Small molecules in cultured human monocytes without β-glucan training

Human monocytes were cultured in a modified RPMI medium and extracted for untargeted small-molecule profiling by liquid chromatography–mass spectrometry in negative ion mode. These are the control cells of a study on trained immunity, in which the fungal cell-wall polysaccharide β-glucan reprograms monocyte metabolism and later responses. The study follows how carbon from glucose and other physiological carbon sources feeds glycolysis and the tricarboxylic acid (TCA) cycle.

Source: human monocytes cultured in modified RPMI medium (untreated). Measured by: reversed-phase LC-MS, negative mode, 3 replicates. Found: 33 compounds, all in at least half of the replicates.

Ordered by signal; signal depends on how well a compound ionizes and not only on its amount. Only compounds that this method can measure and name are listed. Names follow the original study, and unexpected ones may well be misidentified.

* Linoleic acid
* Lactic acid
* Hypoxanthine
* Aspartic acid
* Pantothenic acid
* 4-Oxoproline
* Fumaric acid
* Methylglutaric acid
* LPG 16:0
* Adenine
* Palmitoleic acid
* Uridine
* LPI 18:0
* 5-Aminovaleric acid
* Tyrosine
* Tryptophan
* LPG 18:1
* 3-Hydroxybutyric acid
* LPE P-18:1
* Serine
* LPI 18:2
* LPG 18:0
* Citric acid
* Cytidine
* 10-Hydroxyoctadecanoic acid
* Proline
* Succinic acid
* N-Acetylmethionine
* Myristic acid
* N-Palmitoyltaurine
* 2-Hydroxylauric acid
* 3-Hydroxydecanoic acid
* IMP

The strongest signals come from linoleic acid and lactic acid, the end product of glycolysis. TCA cycle intermediates (fumarate, citrate, succinate) and several lysophospholipids are also detected.